Trp-Ile

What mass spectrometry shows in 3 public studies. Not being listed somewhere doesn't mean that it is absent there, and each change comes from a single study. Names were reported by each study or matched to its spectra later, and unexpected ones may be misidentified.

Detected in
* cultured cells (Eggerthella lenta): 1 study
* cultured cells (Fusobacterium nucleatum): 1 study
* urine (Homo sapiens): 1 study
* cecal contents (Mus musculus): 1 study
* cecal contents (Mus musculus with Eggerthella lenta): 1 study
* large intestine contents (Mus musculus): 1 study
* large intestine contents (Mus musculus with Eggerthella lenta): 1 study
* small intestine contents (Mus musculus): 1 study
* small intestine contents (Mus musculus with Eggerthella lenta): 1 study

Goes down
* 48 h vs 6 h of growth in CHG medium — anaerobic liquid cultures of Fusobacterium nucleatum (cells and medium) — 1.8-fold (n=3)
* 48 h vs 6 h of growth in Mega medium — anaerobic liquid cultures of Fusobacterium nucleatum (cells and medium) — 1.9-fold (n=3)